## Trp53 (Cellular tumor antigen p53), Mus musculus

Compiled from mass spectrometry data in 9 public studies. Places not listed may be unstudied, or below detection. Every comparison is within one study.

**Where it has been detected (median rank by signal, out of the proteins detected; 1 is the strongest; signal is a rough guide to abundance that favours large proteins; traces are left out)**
* mIMCD-3 cells — rank 180 of 4700 (1 study)
* LLC cells — rank 2400 of 5500 (1 study)
* NSC-34 cells — rank 3100 of 6300 (1 study)
* pluripotent stem cells — rank 4300 of 7000 (1 study)

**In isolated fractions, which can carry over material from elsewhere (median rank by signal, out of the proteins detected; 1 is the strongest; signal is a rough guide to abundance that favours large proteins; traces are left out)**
* embryonic fibroblasts, chromatin gradient fraction 2 — rank 36 of 1900 (1 study)
* embryonic stem cells, chromatin — rank 2400 of 7900 (1 study)

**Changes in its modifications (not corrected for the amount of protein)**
* S309 phosphorylation (I7HIK9): mouse embryonic stem cells grown in SILAC medium | etoposide (0.5 µM, 4 h) vs untreated | 6.1× higher (n=2)
* S309 phosphorylation (UID34677): mouse IB10 embryonic stem cells | 1 Gy X-rays vs unirradiated, 4 h after irradiation | 2× higher (n=6)
* S36 phosphorylation (Q6TDG9): quiescent primary lung fibroblasts from mice, grown to confluence in culture | 450 mOsm/l medium vs 350 mOsm/l control, both at 37 °C | 1.4× lower (n=2)